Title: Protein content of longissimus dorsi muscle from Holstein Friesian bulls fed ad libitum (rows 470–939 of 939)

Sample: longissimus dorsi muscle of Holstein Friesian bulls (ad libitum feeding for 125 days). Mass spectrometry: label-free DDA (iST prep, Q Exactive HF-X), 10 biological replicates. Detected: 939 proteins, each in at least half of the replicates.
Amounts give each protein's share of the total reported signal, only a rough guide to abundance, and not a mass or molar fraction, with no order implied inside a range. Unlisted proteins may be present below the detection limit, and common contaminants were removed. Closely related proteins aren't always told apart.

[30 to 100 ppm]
  ATP5ME (ATP synthase F(0) complex subunit e, mitochondrial)
  CCT3 (T-complex protein 1 subunit gamma)
  COQ8A (Atypical kinase COQ8A, mitochondrial)
  CYB5R1 (NADH-cytochrome b5 reductase 1)
  DACT1 (Uncharacterized protein)
  DDX1 (ATP-dependent RNA helicase DDX1)
  GSTM4 (Glutathione S-transferase Mu 1)
  HNRNPA2B1 (Heterogeneous nuclear ribonucleoproteins A2/B1)
  MYL6 (Myosin light polypeptide 6)
  NDUFA5 (NADH dehydrogenase [ubiquinone] 1 alpha subcomplex subunit 5)
  NDUFS8 (NADH dehydrogenase [ubiquinone] iron-sulfur protein 8, mitochondrial)
  NT5C3 (5-nucleotidase)
  PIN1 (Peptidyl-prolyl cis-trans isomerase NIMA-interacting 1)
  PPP1CB (Serine/threonine-protein phosphatase PP1-beta catalytic subunit)
  PRKAR2A (cAMP-dependent protein kinase type II-alpha regulatory subunit)
  PSMC6 (26S proteasome regulatory subunit 10B)
  SERPINC1 (Antithrombin-III)
  SERPIND1 (SERPIND1 protein)

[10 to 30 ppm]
  AARSD1 (Alanyl-tRNA editing protein Aarsd1)
  ABCE1 (ABCE1 protein)
  ACTR1A (Uncharacterized protein)
  ADK (Uncharacterized protein)
  AIFM1 (Uncharacterized protein)
  AK2 (Adenylate kinase 2, mitochondrial)
  ALAD (Delta-aminolevulinic acid dehydratase)
  ALDH6A1 (Methylmalonate-semialdehyde/malonate-semialdehyde dehydrogenase [acylating], mitochondrial)
  ALDH9A1 (4-trimethylaminobutyraldehyde dehydrogenase)
  ANXA4 (Annexin A4)
  ANXA7 (Annexin A7)
  APOA4 (Apolipoprotein A-IV)
  APOH (Beta-2-glycoprotein 1)
  APOO (MICOS complex subunit MIC26)
  ATOX1 (Copper transport protein ATOX1)
  ATP1A2 (Sodium/potassium-transporting ATPase subunit alpha-2)
  ATP5IF1 (ATPase inhibitor, mitochondrial)
  ATP5MF (ATP synthase F(0) complex subunit f, mitochondrial)
  BAG2 (BAG family molecular chaperone regulator 2)
  BGN (Biglycan)
  BLMH (Uncharacterized protein)
  BZW2 (BZW2 protein)
  C10H14ORF166 (Chromosome 14 open reading frame 166 ortholog)
  C1QBP (Complement component 1 Q subcomponent-binding protein, mitochondrial)
  C9 (Complement component C9)
  CACNA1S (Voltage-dependent L-type calcium channel subunit alpha)
  CALU (Calumenin)
  CAMK2B (Calcium/calmodulin-dependent protein kinase type II subunit beta)
  canx (Canx protein)
  CAPN2 (Calpain-2 catalytic subunit)
  CAPZA1 (F-actin-capping protein subunit alpha-1)
  CASQ2 (Calsequestrin)
  CAVIN3 (Caveolae-associated protein 3)
  CAVIN4 (Caveolae-associated protein 4)
  CCT4 (T-complex protein 1 subunit delta)
  CCT6A (T-complex protein 1 subunit zeta)
  CCT7 (T-complex protein 1 subunit eta)
  CCT8 (T-complex protein 1 subunit theta)
  CDC42 (Cell division control protein 42 homolog)
  CFB (Complement factor B)
  CHCHD10 (CHCHD10 protein)
  CISD1 (CDGSH iron-sulfur domain-containing protein 1)
  CMYA5 (Uncharacterized protein)
  COL15A1 (Uncharacterized protein)
  COL1A2 (Collagen alpha-2(I) chain)
  COPS2 (Uncharacterized protein)
  COPS3 (COP9 signalosome complex subunit 3)
  COPS5 (Uncharacterized protein)
  COQ10A (Coenzyme Q10 homolog A (S. cerevisiae))
  COQ9 (Ubiquinone biosynthesis protein COQ9, mitochondrial)
  CP (Uncharacterized protein)
  CRIP2 (Cysteine-rich protein 2)
  CSDA (CSDA protein)
  CSE1L (Exportin-2)
  CZIB (CXXC motif containing zinc binding protein)
  DCUN1D1 (DCN1-like protein)
  DDB1 (DNA damage-binding protein 1)
  DDX3X (Uncharacterized protein)
  DHRS11 (Dehydrogenase/reductase SDR family member 11)
  DHRS7C (Dehydrogenase/reductase SDR family member 7C)
  DNAH9 (Uncharacterized protein)
  DNAJB4 (DnaJ homolog subfamily B member 4)
  DPP3 (Dipeptidyl peptidase 3)
  DTNA (Dystrobrevin)
  DUSP29 (Dual specificity phosphatase 29)
  ECHS1 (Enoyl-CoA hydratase, mitochondrial)
  ECI2 (Uncharacterized protein)
  EEF1A1 (Elongation factor 1-alpha 1)
  EIF2S1 (Eukaryotic translation initiation factor 2 subunit 1)
  EIF3J (Eukaryotic translation initiation factor 3 subunit J)
  EIF4G1 (Uncharacterized protein)
  ELOC (Elongin-C)
  EPM2A (EPM2A protein)
  EPRS (Bifunctional glutamate/proline--tRNA ligase)
  ERP44 (Endoplasmic reticulum resident protein 44)
  ETFDH (Electron transfer flavoprotein-ubiquinone oxidoreductase, mitochondrial)
  EVPL (Uncharacterized protein)
  F1MZC0 (Aldo-keto reductase family 7 member A2)
  FABP4 (Fatty acid-binding protein, adipocyte)
  FABP5 (Fatty acid-binding protein 5)
  FAHD2A/FAHD2B (Oxaloacetate tautomerase FAHD2A, mitochondrial)
  FARSB (FARSB protein)
  FASN (Fatty acid synthase)
  FBLN5 (Fibulin-5)
  FDPS (Farnesyl pyrophosphate synthase)
  FLNA (Uncharacterized protein)
  FLOT2 (Flotillin-2)
  FXR1 (RNA-binding protein FXR1)
  GET3 (ATPase GET3)
  GLOD4 (Uncharacterized protein)
  GNB2 (Guanine nucleotide-binding protein G(I)/G(S)/G(T) subunit beta-2)
  GPS1 (Uncharacterized protein)
  GSTA4 (Glutathione S-transferase A4)
  GSTM3 (Glutathione S-transferase)
  H1-2/H1-3/H1-1 (Histone H1.2)
  H3-3A/H3-5 (Histone H3.3)
  HDGF (Hepatoma-derived growth factor)
  HIKESHI (Protein Hikeshi)
  HINT2 (Adenosine 5'-monophosphoramidase HINT2)
  HMGB1 (High mobility group protein B1)
  HNRNPH3 (Uncharacterized protein)
  HNRNPM (Uncharacterized protein)
  HNRPD (Heterogeneous nuclear ribonucleoprotein D)
  HSD17B10 (3-hydroxyacyl-CoA dehydrogenase type-2)
  HSP90B1 (Endoplasmin)
  HSPA4 (Uncharacterized protein)
  HSPE1 (10 kDa heat shock protein, mitochondrial)
  IAH1 (Isoamyl acetate-hydrolyzing esterase 1 homolog)
  IDH1 (Isocitrate dehydrogenase [NADP] cytoplasmic)
  IDH3B (Isocitrate dehydrogenase [NAD] subunit beta, mitochondrial)
  IDH3G (Isocitrate dehydrogenase [NAD] subunit gamma, mitochondrial)
  ILK (Scaffold protein ILK)
  JPH1 (Uncharacterized protein)
  JPH2 (Uncharacterized protein)
  KARS (Lysine--tRNA ligase)
  KPNA3 (Importin subunit alpha)
  KPNA4 (Importin subunit alpha)
  LAMA4 (Uncharacterized protein)
  LANCL2 (LANCL2 protein)
  LMNB2 (Uncharacterized protein)
  LOC784932 (Uncharacterized protein)
  LRG1 (Leucine-rich alpha-2-glycoprotein 1)
  MCTS1 (Malignant T-cell-amplified sequence 1)
  ME1 (Malic enzyme)
  MEMO1 (Protein MEMO1)
  MLIP (Uncharacterized protein)
  MPST (Sulfurtransferase)
  MT-ATP8 (ATP synthase F(0) complex subunit 8)
  MTHFD1 (MTHFD1 protein)
  MYL12B/MYL9 (Myosin regulatory light chain 12B)
  NAP1L4 (Nucleosome assembly protein 1-like 4)
  NARS (Asparagine--tRNA ligase, cytoplasmic)
  NAXD (ATP-dependent (S)-NAD(P)H-hydrate dehydratase)
  NAXE (NAD(P)H-hydrate epimerase)
  NDUFA2 (NADH dehydrogenase [ubiquinone] 1 alpha subcomplex subunit 2)
  NDUFAB1 (Acyl carrier protein, mitochondrial)
  NDUFB10 (NADH dehydrogenase [ubiquinone] 1 beta subcomplex subunit 10)
  NDUFB4 (NADH dehydrogenase [ubiquinone] 1 beta subcomplex subunit 4)
  NDUFB5 (NADH dehydrogenase [ubiquinone] 1 beta subcomplex subunit 5, mitochondrial)
  NDUFB7 (NADH dehydrogenase [ubiquinone] 1 beta subcomplex subunit 7)
  NEK7 (Uncharacterized protein)
  NPEPL1 (Uncharacterized protein)
  NPLOC4 (Uncharacterized protein)
  NT5C1A (Uncharacterized protein)
  OTUB1 (Ubiquitin thioesterase)
  OXCT1 (Succinyl-CoA:3-ketoacid-coenzyme A transferase)
  P62803 (Histone H4)
  PA2G4 (Proliferation-associated 2G4, 38kDa)
  PAFAH1B2P68402 (Platelet-activating factor acetylhydrolase IB subunit alpha2)
  PAFAH1B3 (Platelet-activating factor acetylhydrolase IB subunit alpha1)
  PAICS (Phosphoribosylaminoimidazole carboxylase, phosphoribosylaminoimidazole succinocarboxamide synthetase)
  PANK4 (Uncharacterized protein)
  PBXIP1 (Pre-B-cell leukemia transcription factor-interacting protein 1)
  PDCD5 (Programmed cell death protein 5)
  PDCD6IP (Uncharacterized protein)
  PDIA6 (PDIA6 protein)
  PFDN2 (Prefoldin subunit 2)
  PFDN6 (Prefoldin subunit 6)
  PFN2 (Profilin-2)
  PGAM1 (Phosphoglycerate mutase 1)
  PGD (6-phosphogluconate dehydrogenase, decarboxylating)
  PGRMC2 (PGRMC2 protein)
  PHB2 (Prohibitin-2)
  PLCD4 (1-phosphatidylinositol 4,5-bisphosphate phosphodiesterase delta-4)
  PLG (Plasminogen)
  PLPBP (Pyridoxal phosphate homeostasis protein)
  PPIB (Peptidyl-prolyl cis-trans isomerase B)
  PPID (Peptidyl-prolyl cis-trans isomerase D)
  PPP1R1A (Uncharacterized protein)
  PPP1R27 (Uncharacterized protein)
  PPP2CA/PPP2CB (Serine/threonine-protein phosphatase 2A catalytic subunit alpha isoform)
  PPP2R2A (Serine/threonine-protein phosphatase 2A 55 kDa regulatory subunit B)
  PPP3R1 (Calcineurin subunit B type 1)
  PRKAB2 (Uncharacterized protein)
  PRKACA/PRKACB (cAMP-dependent protein kinase catalytic subunit alpha)
  PROB1 (Uncharacterized protein)
  PSAP (Prosaposin)
  PSMA2 (Proteasome subunit alpha type-2)
  PSMA3 (Proteasome subunit alpha type-3)
  PSMA4 (Proteasome subunit alpha type-4)
  PSMB3 (Proteasome subunit beta type-3)
  PSMB4 (Proteasome subunit beta type-4)
  PSMB5 (Proteasome subunit beta type-5)
  PSMC2 (26S proteasome regulatory subunit 7)
  PSMC3 (Uncharacterized protein)
  PSMC4 (26S proteasome regulatory subunit 6B)
  PSMC5 (26S proteasome regulatory subunit 8)
  PSMD1 (PSMD1 protein)
  PSMD11 (26S proteasome non-ATPase regulatory subunit 11)
  PSMD13 (26S proteasome non-ATPase regulatory subunit 13)
  PSMD4 (26S proteasome non-ATPase regulatory subunit 4)
  PSME1 (Proteasome activator complex subunit 1)
  PTER (N-acetyltaurine hydrolase)
  Q2HJH3 (Ester hydrolase C11orf54 homolog)
  Q2KIT0 (Protein HP-20 homolog)
  Q2KIU3 (Protein HP-25 homolog 2)
  RAB10 (RAB10 protein)
  RACK1 (Small ribosomal subunit protein RACK1)
  RAD23B (UV excision repair protein RAD23 homolog B)
  RARS1 (Arginine--tRNA ligase, cytoplasmic)
  REEP5 (Receptor expression-enhancing protein 5)
  RPL10A (Large ribosomal subunit protein uL1)
  RPL12 (Large ribosomal subunit protein uL11)
  RPLP0 (Large ribosomal subunit protein uL10)
  RPS12 (Small ribosomal subunit protein eS12)
  RPS19 (Small ribosomal subunit protein eS19)
  RPS2 (Small ribosomal subunit protein uS5)
  RPS20 (Small ribosomal subunit protein uS10)
  RPS28 (Small ribosomal subunit protein eS28)
  RPSA (Small ribosomal subunit protein uS2)
  S100A10 (Protein S100-A10)
  S100A4 (Protein S100-A4)
  SAR1B (Small COPII coat GTPase SAR1B)
  SARS1 (Serine--tRNA ligase, cytoplasmic)
  SCRN3 (Secernin-3)
  SELENBP1 (Methanethiol oxidase)
  SERPINA3-5 (Serpin A3-5)
  SERPINB1 (Leukocyte elastase inhibitor)
  SERPINF1 (Pigment epithelium-derived factor)
  SERPINF2 (Alpha-2-antiplasmin)
  SGCA (Sarcoglycan, alpha (50kDa dystrophin-associated glycoprotein))
  SGCB (Beta-sarcoglycan)
  SH3BGRL3 (SH3 domain-binding glutamic acid-rich-like protein 3)
  SIRT5 (NAD-dependent protein deacylase sirtuin-5, mitochondrial)
  SLC25A11 (Mitochondrial 2-oxoglutarate/malate carrier protein)
  SLMAP (Uncharacterized protein)
  SMPX (Small muscular protein)
  SMS (Spermine synthase)
  SNTA1 (Alpha-1-syntrophin)
  SNTB1 (Uncharacterized protein)
  STIM1 (Stromal interaction molecule 1)
  STRAP (Serine-threonine kinase receptor-associated protein)
  SUCLG2 (Succinate--CoA ligase [GDP-forming] subunit beta, mitochondrial)
  SUGT1 (Protein SGT1 homolog)
  SYNCRIP (Uncharacterized protein)
  SYNE1 (Uncharacterized protein)
  SYPL2 (Uncharacterized protein)
  TAGLN (Transgelin)
  TAGLN2 (Transgelin-2)
  TCEB2 (Elongin B)
  TCP1 (T-complex protein 1 subunit alpha)
  TGFBI (Transforming growth factor-beta-induced protein ig-h3)
  TGM2 (Protein-glutamine gamma-glutamyltransferase 2)
  TKT (Transketolase)
  TLN1 (Uncharacterized protein)
  TMEM109 (Transmembrane protein 109)
  TOLLIP (Toll-interacting protein)
  TPP2 (Tripeptidyl-peptidase 2)
  TRIM54 (Tripartite motif-containing protein 54)
  TXLNB (Uncharacterized protein)
  TXNL1 (Uncharacterized protein)
  UBE2M (NEDD8-conjugating enzyme Ubc12)
  UQCR10 (Cytochrome b-c1 complex subunit 9)
  UQCRQ (Cytochrome b-c1 complex subunit 8)
  USP14 (Ubiquitin carboxyl-terminal hydrolase 14)
  WARS1 (Tryptophan--tRNA ligase, cytoplasmic)
  WDR77 (Methylosome protein WDR77)
  XPNPEP1 (Xaa-Pro aminopeptidase 1)
  YWHAB (14-3-3 protein beta/alpha)
  ZAK (Uncharacterized protein)

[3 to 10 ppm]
  ABLIM1 (Uncharacterized protein)
  ACADM (Medium-chain specific acyl-CoA dehydrogenase, mitochondrial)
  ACADS (Short-chain-specific acyl-CoA dehydrogenase, mitochondrial)
  ACO1 (Cytoplasmic aconitate hydratase)
  ACP1 (Low molecular weight phosphotyrosine protein phosphatase)
  ACTN1 (Alpha-actinin-1)
  AHSA1 (AHA1, activator of heat shock 90kDa protein ATPase homolog 1 (Yeast))
  AK3 (GTP:AMP phosphotransferase AK3, mitochondrial)
  ANXA1 (Annexin A1)
  ANXA3 (Annexin A3)
  AOC3 (Primary amine oxidase, lung isozyme)
  ASPN (Asporin)
  ATL2 (Uncharacterized protein)
  ATP5MG (ATP synthase F(0) complex subunit g, mitochondrial)
  BDH1 (D-beta-hydroxybutyrate dehydrogenase, mitochondrial)
  BSG (Basigin)
  CAB39 (Calcium-binding protein 39)
  CAMK2G (Uncharacterized protein)
  CAV1 (Caveolin-1)
  CDC37 (Hsp90 co-chaperone Cdc37)
  CFH (Complement factor H)
  CHORDC1 (Cysteine and histidine-rich domain-containing protein 1)
  CLEC3B (Tetranectin)
  CLIC5 (Chloride intracellular channel protein 5)
  CLIP1 (Uncharacterized protein)
  COPS6 (COP9 signalosome complex subunit 6)
  COPS8 (COPS8 protein)
  CRKL (Uncharacterized protein)
  CRYL1 (Lambda-crystallin homolog)
  CSNK2A1 (Casein kinase II subunit alpha)
  CSRP1 (Cysteine and glycine-rich protein 1)
  CUL2 (CUL2 protein)
  CUL3 (Uncharacterized protein)
  CYB5A (Cytochrome b5)
  CYRIB (CYFIP-related Rac1 interactor B)
  DCTN1 (Uncharacterized protein)
  DDX39B (Spliceosome RNA helicase DDX39B)
  DHRS7B (Dehydrogenase/reductase SDR family member 7B)
  DNAJA2 (DnaJ homolog subfamily A member 2)
  ECI1 (3,2-trans-enoyl-CoA isomerase, mitochondrial)
  EDF1 (Endothelial differentiation-related factor 1)
  EIF2S3 (Eukaryotic translation initiation factor 2 subunit 3)
  EIF3A (Eukaryotic translation initiation factor 3 subunit A)
  EIF3B (Eukaryotic translation initiation factor 3 subunit B)
  EIF3I (Eukaryotic translation initiation factor 3 subunit I)
  EIF4H (Eukaryotic translation initiation factor 4H)
  EIF5 (Uncharacterized protein)
  ERP29 (Endoplasmic reticulum resident protein 29)
  ETHE1 (Persulfide dioxygenase ETHE1, mitochondrial)
  F13A1 (Coagulation factor XIII A chain)
  F2 (Prothrombin)
  FAHD1 (Oxaloacetate tautomerase FAHD1, mitochondrial)
  FSCN1 (Fascin)
  G3BP2 (GTPase activating protein (SH3 domain) binding protein 2)
  GARS (GARS protein)
  GART (Trifunctional purine biosynthetic protein adenosine-3)
  GLUD1 (Glutamate dehydrogenase 1, mitochondrial)
  GMPS (Uncharacterized protein)
  GPD2 (Glycerol-3-phosphate dehydrogenase, mitochondrial)
  GSTA1/GSTA2 (Glutathione S-transferase A1)
  HDHD1A (Haloacid dehalogenase-like hydrolase domain containing 1A)
  HHATL (Uncharacterized protein)
  HIBADH (3-hydroxyisobutyrate dehydrogenase, mitochondrial)
  HIBCH (3-hydroxyisobutyryl-CoA hydrolase, mitochondrial)
  HNRNPA1 (Heterogeneous nuclear ribonucleoprotein A1)
  HNRNPU (Uncharacterized protein)
  HSDL2 (Hydroxysteroid dehydrogenase-like protein 2)
  HSPA2 (Heat shock-related 70 kDa protein 2)
  IARS (IARS protein)
  IMPA1 (Inositol monophosphatase 1)
  IMPDH2 (Inosine-5'-monophosphate dehydrogenase 2)
  ITIH1 (Inter-alpha-trypsin inhibitor heavy chain H1)
  KIAA0368 (Proteasome adapter and scaffold protein ECM29)
  KIF5B (Kinesin-like protein)
  KPNA1 (Importin subunit alpha-5)
  LCMT1 (Leucine carboxyl methyltransferase 1)
  LGALS3 (Galectin)
  LHPP (Phospholysine phosphohistidine inorganic pyrophosphate phosphatase)
  LMNB1 (Uncharacterized protein)
  LMOD2 (Uncharacterized protein)
  LRRC2 (Leucine rich repeat containing 2)
  LRRC47 (LRRC47 protein)
  MAP2K4 (MAP2K4 protein)
  MAPRE2 (Microtubule-associated protein RP/EB family member 2)
  MAPT (Microtubule-associated protein tau)
  MARS1 (Methionine--tRNA ligase, cytoplasmic)
  MAT2A (S-adenosylmethionine synthase)
  MSN (Moesin)
  MSRB1 (Methionine-R-sulfoxide reductase B1)
  MSRB3 (Uncharacterized protein)
  MYH14 (Uncharacterized protein)
  MYO18A (Uncharacterized protein)
  MYO1C (Unconventional myosin-Ic)
  NAPA (Alpha-soluble NSF attachment protein)
  NDUFB11 (NADH dehydrogenase [ubiquinone] 1 beta subcomplex subunit 11, mitochondrial)
  NDUFB6 (NADH dehydrogenase [ubiquinone] 1 beta subcomplex subunit 6)
  NDUFS7 (NADH dehydrogenase [ubiquinone] iron-sulfur protein 7, mitochondrial)
  NEXN (Uncharacterized protein)
  NPM1 (Nucleophosmin)
  NQO1 (NAD(P)H dehydrogenase, quinone 1)
  NRAP (Uncharacterized protein)
  OXSR1 (Uncharacterized protein)
  P52898 (Dihydrodiol dehydrogenase 3)
  PABPC1 (Polyadenylate-binding protein 1)
  PADI2 (Uncharacterized protein)
  PALLD (Uncharacterized protein)
  PCBP2 (Poly(RC) binding protein 2)
  PFDN1 (Prefoldin subunit 1)
  PGM2L1 (PGM2L1 protein)
  PPM1B (Protein phosphatase 1B)
  PPP1R2 (Protein phosphatase inhibitor 2)
  PPP1R7 (Protein phosphatase 1 regulatory subunit 7)
  PRKAA2 (Non-specific serine/threonine protein kinase)
  PSMD12 (26S proteasome non-ATPase regulatory subunit 12)
  PSMD5 (26S proteasome non-ATPase regulatory subunit 5)
  PSME2 (Proteasome activator complex subunit 2)
  PTPA (Serine/threonine-protein phosphatase 2A activator)
  RABGGTB (Geranylgeranyl transferase type-2 subunit beta)
  RAC1 (Ras-related C3 botulinum toxin substrate 1)
  RIDA (2-iminobutanoate/2-iminopropanoate deaminase)
  RNF123 (Uncharacterized protein)
  RPL11 (Large ribosomal subunit protein uL5)
  RPL5 (Large ribosomal subunit protein uL18)
  RPN1 (Dolichyl-diphosphooligosaccharide--protein glycosyltransferase subunit 1)
  RPS10 (Small ribosomal subunit protein eS10)
  RPS16 (Small ribosomal subunit protein uS9)
  RPS18 (Small ribosomal subunit protein uS13)
  RPS27L/RPS27 (Small ribosomal subunit protein eS27-like)
  RPS3A (Small ribosomal subunit protein eS1)
  RPS4 (Small ribosomal subunit protein eS4)
  RPS7 (Small ribosomal subunit protein eS7)
  RSU1 (Ras suppressor protein 1)
  RTCA (RNA 3'-terminal phosphate cyclase)
  S100A13 (Protein S100-A13)
  SAMM50 (Sorting and assembly machinery component 50 homolog)
  SCP2 (Sterol carrier protein 2)
  SCYE1 (Small inducible cytokine subfamily E, member 1 (Endothelial monocyte-activating))
  SEC13 (Protein SEC13 homolog)
  SEPTIN2 (Septin-2)
  SETD7 (Histone-lysine N-methyltransferase SETD7)
  SGCD (Uncharacterized protein)
  SMYD2 (N-lysine methyltransferase SMYD2)
  SORD (Sorbitol dehydrogenase)
  SQSTM1 (Uncharacterized protein)
  STAT1 (Signal transducer and activator of transcription)
  TACC2 (Uncharacterized protein)
  TARS1 (Threonine--tRNA ligase 1, cytoplasmic)
  TBCB (Tubulin-folding cofactor B)
  THBS4 (Thrombospondin-4)
  TIMM13 (Uncharacterized protein)
  TIPRL (TIP41, TOR signaling pathway regulator-like (S. cerevisiae))
  TLN2 (Uncharacterized protein)
  TMED10 (Transmembrane emp24 domain-containing protein 10)
  TMED9 (Transmembrane emp24 domain-containing protein 9)
  TOM1 (Target of myb1)
  TWF2 (TWF2 protein)
  TXNDC17 (Uncharacterized protein)
  TXNRD1 (Thioredoxin reductase 1, cytoplasmic)
  UBAC1 (UBA domain containing 1)
  UBE2D2/UBE2D3/UBE2D1 (Ubiquitin-conjugating enzyme E2 D2)
  UBE2G1 (UBE2G1 protein)
  UBE2V2 (Ubiquitin-conjugating enzyme E2 variant 2)
  UBXN1 (UBX domain-containing protein 1)
  UFD1L (Ubiquitin fusion degradation 1 like)
  UFM1 (Ubiquitin-fold modifier 1)
  VBP1 (Prefoldin subunit 3)
  VPS35 (Vacuolar protein sorting-associated protein 35)
  VPS4A (Uncharacterized protein)
  XIRP2 (Uncharacterized protein)

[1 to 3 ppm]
  AMY2B (Alpha-amylase)
  APEX1 (DNA repair nuclease/redox regulator APEX1)
  CFDP2 (Craniofacial development protein 2)
  COL12A1 (Collagen alpha-1(XII) chain)
  DDAH2 (Putative hydrolase DDAH2)
  DOHH (Deoxyhypusine hydroxylase)
  EIF3C (Eukaryotic translation initiation factor 3 subunit C)
  GSPT1 (G1 to S phase transition 1)
  HOMER2 (Homer homolog 2 (Drosophila))
  HPRT1 (Hypoxanthine-guanine phosphoribosyltransferase)
  ITIH4 (Inter-alpha-trypsin inhibitor heavy chain H4)
  LONP1 (Lon protease homolog, mitochondrial)
  MAPK1 (Mitogen-activated protein kinase 1)
  NDUFA6 (NADH dehydrogenase [ubiquinone] 1 alpha subcomplex subunit 6)
  OPTN (Optineurin)
  PDIA4 (Protein disulfide-isomerase A4)
  PRMT5 (Protein arginine N-methyltransferase 5)
  PSMD6 (26S proteasome non-ATPase regulatory subunit 6)
  RPL27A (Large ribosomal subunit protein uL15)
  SYNJ2BP (Synaptojanin-2-binding protein)
  TFRC (Uncharacterized protein)
  THOP1 (Thimet oligopeptidase)
  VAT1 (Uncharacterized protein)